Fecal anionic metabolites in germ-free C57BL/6 mice colonized with Escherichia coli compared with germ-free mice

Germ-free C57BL/6 mice were colonized by gavage with Escherichia coli, a facultative anaerobe, and compared with mice that stayed germ-free. Freeze-dried feces were analysed by capillary electrophoresis time-of-flight mass spectrometry, in a panel covering mainly carboxylic acids and related anions.

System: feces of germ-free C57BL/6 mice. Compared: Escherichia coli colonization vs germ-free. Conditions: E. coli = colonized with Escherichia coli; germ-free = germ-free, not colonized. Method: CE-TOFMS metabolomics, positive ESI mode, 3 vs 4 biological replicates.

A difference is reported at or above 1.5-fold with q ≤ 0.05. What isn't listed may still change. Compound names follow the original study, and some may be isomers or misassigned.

Of 57 compounds tested, 6 were higher and 28 lower in “E. coli” than in “germ-free”.

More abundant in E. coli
- Fumaric acid: 6.7-fold, 3/3 agree
- Succinic acid: 2.9-fold, 3/3 agree
- 3-(2-Hydroxyphenyl)propanoic acid: 2.2-fold, 3/3 agree
- Ferulic acid: 2.1-fold, 3/3 agree

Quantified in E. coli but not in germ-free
- Indoxyl sulfate: 3/3 replicates
- Nicotinic acid: 3/3 replicates

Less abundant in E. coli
- trans-Aconitic acid: 16-fold, 2/2 agree
- Uric acid: 14-fold, 3/3 agree
- 2-Oxoisovaleric acid: 9.3-fold, 3/3 agree
- Isethionic acid: 9.2-fold, 3/3 agree
- Pimelic acid: 8.3-fold, 3/3 agree
- 4-Methyl-2-oxopentanoic acid: 7.7-fold, 3/3 agree
- Lactic acid: 7.5-fold, 3/3 agree
- 3-Hydroxy-3-methylglutaric acid: 7.5-fold, 3/3 agree
- 3-Ureidopropionic acid: 7.1-fold, 2/2 agree
- cis-Aconitic acid: 6.9-fold, 3/3 agree
- Mucic acid: 6.1-fold, 3/3 agree
- Isocitric acid: 6.1-fold, 3/3 agree
- Adipic acid: 5.1-fold, 3/3 agree
- Glutaric acid: 3.7-fold, 3/3 agree
- 2-Oxoglutaric acid: 3.2-fold, 3/3 agree
- Citric acid: 3.1-fold, 3/3 agree
- 2-Hydroxyglutaric acid: 2.6-fold, 3/3 agree
- Citraconic acid: 2.5-fold, 3/3 agree
- Citramalic acid: 2.5-fold, 3/3 agree
- N-Acetylaspartic acid: 2.5-fold, 3/3 agree
- 3-Hydroxybutyric acid: 2.5-fold, 3/3 agree
- Isovaleric acid: 2.4-fold, 3/3 agree
- 5-Oxoproline: 2.2-fold, 3/3 agree
- Threonic acid: 2.2-fold, 3/3 agree

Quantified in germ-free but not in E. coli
- Glucuronic acid: 4/4 replicates
- Glycolic acid: 4/4 replicates
- Quinic acid: 4/4 replicates
- Shikimic acid: 4/4 replicates

Quinic, shikimic, glucuronic and glycolic acids are detected only in germ-free feces, and uric acid drops sharply, consistent with the bacterium consuming dietary and host substrates. Indoxyl sulfate appears only with colonization; the host makes it from indole released from tryptophan by E. coli tryptophanase. Fumaric and succinic acids rise.